Title: Jerky protein homolog-like (JRKL) in Homo sapiens

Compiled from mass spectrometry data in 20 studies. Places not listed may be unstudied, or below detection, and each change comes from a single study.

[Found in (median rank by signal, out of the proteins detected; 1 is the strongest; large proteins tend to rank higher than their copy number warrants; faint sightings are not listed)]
- SU.86.86 cells	#760 of 7900 (1 study)
- KYSE-270 cells	#1200 of 8300 (1 study)
- KM12 cells	#2000 of 6700 (1 study)
- Flp-In T-REx 293 cells	#3200 of 8300 (1 study)
- MCF7 cells	#4400 of 8900 (1 study)
- COR-L24 cells	#4800 of 8500 (1 study)
- D283 Med cells	#5100 of 9600 (1 study)
- MDA-MB-468 cells	#6200 of 11000 (1 study)
- IMR-90 cells	#5700 of 8800 (1 study)
- NCI-H929 cells	#5600 of 8500 (1 study)
- JJN-3 cells	#5800 of 8400 (1 study)
- NCI-H660 cells	#6500 of 9500 (1 study)
- LS180 cells	#7300 of 11000 (1 study)
- HEK293 cells	#7600 of 11000 (1 study)

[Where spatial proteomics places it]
- nucleus, including speckles	HCC827 cells

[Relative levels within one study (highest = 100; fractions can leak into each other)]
- HCC1954 cells 100, HCC1569 cells 91, HCC70 cells 91, HCC1937 cells 73, down to HCC1187 cells 45
- COG-LL-394h cells 100, CCRF-CEM cells 79, Jurkat cells 76, NALM-16 cells 73, down to CCRF-HSB-2 cells 25
- SU.86.86 cells 100, KYSE-270 cells 38, COR-L24 cells 6
- fractions of neural stem cells: nucleus 100, whole 20

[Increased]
- embryoid body differentiation vs undifferentiated stem cells [embryoid bodies differentiated from human HS980 embryonic stem cells vs human HS980 embryonic stem cells]: 1.3-fold (n=3)
- 5 µM FRB56 vs untreated [patient-derived GNS166 glioma stem cells cultured as adherent neural stem cell cultures]: 1.7-fold (n=4)
- chronic heat stress 39 °C for 1 day vs 37 °C, wild type [human HEK293T cells]: 1.6-fold (n=3)
- 8 uM Bortezomib (4 h) vs untreated, proliferative cells [human IMR90 lung fibroblasts]: 1.5-fold (n=4)
- 8 uM Bortezomib (4 h) vs untreated, senescent cells [human IMR90 lung fibroblasts]: 1.5-fold (n=4)
- day 8 vs day 0 of neuronal differentiation [H9 human embryonic stem cells differentiating into induced neurons by NGN2 induction]: 1.6-fold (n=2)
- day 10 vs day 0 of neuronal differentiation [H9 human embryonic stem cells differentiating into induced neurons by NGN2 induction]: 1.4-fold (n=2)

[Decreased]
- serum starvation (0.01% FBS, 1 day) vs complete medium [proliferative early-passage human IMR90 lung fibroblasts]: quantified only in untreated (n=3)
- differentiation for 10 days vs undifferentiated, wild type [human SH-SY5Y neuroblastoma cells]: 2.1-fold (n=3)

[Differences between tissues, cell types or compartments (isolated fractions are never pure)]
- nucleus vs cytosol, resting cells [Homo sapiens CD4+ T cells]: 7.9-fold higher (n=3)
- nucleus vs whole cell input [human neural stem cells]: 4.8-fold higher (n=4)
- nucleus vs cytosol [human neural stem cells]: quantified only in nucleus (n=4)

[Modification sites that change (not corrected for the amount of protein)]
- S460 and/or S461 phosphorylation (Q9Y4A0): CT45 siRNA vs control siRNA, carboplatin [human 59M ovarian cancer cells]: quantified only in siCT45 carboplatin (n=4)